**MGAL_10B035440 Small subunit ribosomal protein S14e in Mytilus galloprovincialis**

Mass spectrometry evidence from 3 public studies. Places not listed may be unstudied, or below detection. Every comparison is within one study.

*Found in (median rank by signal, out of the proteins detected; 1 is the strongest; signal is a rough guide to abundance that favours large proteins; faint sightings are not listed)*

- oocytes | rank 260 of 2700 (1 study)
- hemocytes | rank 240 of 1100 (1 study)
- gill | rank 500 of 3600 (1 study)